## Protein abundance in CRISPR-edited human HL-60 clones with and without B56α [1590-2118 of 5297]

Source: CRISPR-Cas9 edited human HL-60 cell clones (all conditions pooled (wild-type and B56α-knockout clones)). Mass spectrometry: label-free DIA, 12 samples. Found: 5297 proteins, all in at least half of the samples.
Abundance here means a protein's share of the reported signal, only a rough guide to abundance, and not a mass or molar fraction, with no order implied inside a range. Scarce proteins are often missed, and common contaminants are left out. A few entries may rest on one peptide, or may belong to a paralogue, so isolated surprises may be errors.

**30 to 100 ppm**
AAR2
AASDHPPT
ABRAXAS2
ACAA1
ACAP1
ACO1
ACOT9
ACTN1
ACTR10
ADGRE5
ADI1
ADO
AGFG1
AKAP9
ALDH9A1
ALS2
ANPEP
AP2B1
AP3S1
APIP
APOE
APOOL
ARF5
ARFGEF2
ARID2
ARIH1
ARL1
ARL6IP5
ARMT1
ASF1B
ATAD1
ATAD2
ATL3
ATP2B4
ATP5IF1
ATP5MJ
ATP6AP1
ATP6V0A1
ATP6V1C1
ATP6V1G1
ATXN10
AURKA
B2M
BABAM2
BAG2
BAZ2A
BCL2
BLM
BPTF
BRI3BP
BRK1
BROX
BTAF1
BTBD10
BTF3L4
C11orf98
CAPN7
CCDC134
CCZ1B/CCZ1
CD2AP
CD44
CD47
CD59
CDC123
CDC27
CDCA8
CDV3
CERS2
CFAP298
CHAF1B
CHCHD2
CHLSN
CHMP1B
CHMP2A
CHMP5
CHORDC1
CKS1B
CLASP1
CLPP
CLPTM1L
CMSS1
CNOT3
COG1
COG2
COG7
COMMD3
COMMD9
COPS4
CPD
CPSF4
CSE1L
CSRP1
CTH
CTSB
CTSG
CUL5
CUSTOS
CWC25
CXXC1
CYCS
DBR1
DCP1A
DCPS
DCTD
DDX24
DDX39A
DDX49
DERA
DERL1
DESI1
DHX29
DHX38
DIMT1
DIS3
DLST
DNAJC11
DNAJC13
DNAJC7
DPCD
DR1
DUSP12
DUSP23
DYNLL2
EEF1AKMT1
EEF1E1
EHMT2
EIPR1
ELAVL1
EMC2
ENOPH1
EPS15
EPS15L1
ERAP1
ERLIN2
ERMP1
ESS2
EXOC1
EXOC4
EXOC5
EXOC7
EXOC8
EXOSC8
FAM162A
FARSA
FHL3
FLOT1
FPGS
FRYL
FTO
GABARAPL2
GABPA
GADD45GIP1
GALNT1
GALNT7
GATC
GATD3
GCA
GCC2
GCDH
GDI2
GET4
GGA2
GGCT
GGH
GIT1
GLRX
GLS
GM2A
GMPPA
GMPR2
GNB2
GNB4
GNPNAT1
GOLGA2
GOLPH3
GOT1
GPD2
GPHN
GPX1
GRB10
GRIPAP1
H1-3
HACD3
HAGH
HAT1
HDHD5
HEATR3
HEBP1
HERC4
HEXB
HIKESHI
HINT2
HNRNPK
HPDL
HSP90AA4P
HSPA13
ILVBL
INTS10
INTS2
INTS5
IPO11
IPO8
IRAK1
IRGQ
IRS2
ISG15
ISOC1
ISY1
JPT2
KARS1
KATNB1
KDM3B
KNTC1
KTI12
L2HGDH
LAMTOR4
LAMTOR5
LEMD2
LGALS8
LIG3
LLPH
LONP1
LRWD1
LTV1
LUC7L
LUZP1
LYSMD2
LZIC
MACROD1
MAGT1
MAK16
MAPK14
MAPKAPK3
MARCKSL1
MCAT
MCCC1
MCRIP1
MEAF6
MED12
MED17
MEPCE
METTL1
MIA3
MIPEP
MIS18A
MKRN2
MMAB
MMUT
MORC3
MPC2
MPG
MPI
MRC2
MRFAP1
MRPL23
MRPL30
MRPL40
MRPL47
MRPL48
MRPL49
MRPL50
MRPL53
MRPL55
MRPL57
MRPS18B
MRPS22
MRPS26
MRPS28
MRPS30
MSRA
MT-ATP6
MT-ATP8
MTAP
MTHFD2
MTMR3
MVD
MYL1/MYL3
NACC1
NBN
NCAPD3
NCAPH
NCDN
NCF4
NDUFA2
NDUFA5
NDUFAF4
NDUFB1
NDUFB10
NDUFB11
NDUFB3
NDUFS4
NDUFS6
NDUFV3
NEK9
NELFA
NFKB1
NGDN
NMI
NMRAL1
NOC3L
NOL11
NOL6
NOL9
NONO
NOP53
NOP9
NUDT19
NUF2
NUP58
NXF3
OARD1
OGT
OSTC
OXA1L
P3H1
PAFAH1B1
PALS2
PANK4
PAPOLA
PARN
PATZ1
PCF11
PCIF1
PCNT
PDCD6IP
PDZD8
PEX14
PEX3
PGK2
PGM1
PHF3
PIH1D1
PIK3C2A
PIK3CD
PIN4
PITPNB
PKN1
PLCB3
PLGRKT
PLOD1
POGLUT2
POLA2
POLE4
POLR1F
POLR2D
POLR2G
POLR2K
POLR2L
POLR3A
POTEI
PPIA
PPIE
PPP1R14B
PPP1R27
PPP2R2A
PPP6R2
PRKCA
PRKCI
PRKRA
PRTN3
PSIP1
PSMB9
PSMC4
PSMD1
PSMD6
PSME3
PSMG3
PTGR3
PTPN23
PTPRE
QSOX2
RAB11B
RAB4A
RAB9A
RABGGTB
RABIF
RACGAP1
RASSF2
RBM12B
RBM19
RBM5
RBM7
RBMX2
RCN2
RCSD1
REL
RFC3
RFC4
RFC5
RGS19
RHEB
RHOT2
RNF113A
RNF126
RPL13
RPL19
RPL29
RPL7L1
RPS26
RSRC2
RTF2
RYR3
SAP18
SBF1
SCAF11
SCML2
SCO1
SCO2
SCYL2
SEC11C
SEC23A
SEC62
SEPTIN1
SEPTIN6
SEPTIN9
SERPINB1
SERPINB10
SFSWAP
SH3BP1
SH3GLB1
SKAP2
SKIC2
SLC16A3
SLC25A4
SLC29A1
SLC38A5
SLC43A1
SLC7A5
SLTM
SLU7
SMAD2
SMAP
SMARCD2
SMS
SMYD5
SNAPIN
SNF8
SNIP1
SNRNP40
SPAG5
SPC25
SPCS1
SPEN
SREK1
SRFBP1
SRP19
SRP72
SRRT
SSNA1
STAG1
STAT5B
STK4
STOM
STOML2
STUB1
STX12
SUGP1
SUGP2
SUMO2
SUPT4H1
SURF6
SYTL1
TACO1
TAF15
TBCC
TBK1
TBRG4
TFB1M
TFB2M
THYN1
TICAM2/TMED7
TIMM10B
TIMM50
TIPRL
TMED2
TMEM11
TMEM214
TOPBP1
TOR1A
TOX4
TPD52L2
TPM2
TPM4
TRAPPC1
TRAPPC4
TRAPPC5
TRIAP1
TRIM21
TRIM65
TRIM72
TRIP11
TRIP6
TRMT61A
TSR2
TTC5
TUBGCP2
TUBGCP4
UBE2G2
UBE4A
UGGT2
UMPS
UQCRB
UQCRQ
USP36
UTP15
VKORC1
VPS13A
VPS33A
VPS51
WARS1
WASHC5
WDHD1
WDR11
WDR46
WDR76
WDR81
WTAP
YBX3
YME1L1
YTHDF3
ZC3H18
ZC3H4
ZCCHC3
ZMAT2
ZMYM3
ZNF24
ZNF706
ZNHIT2
ZNRD2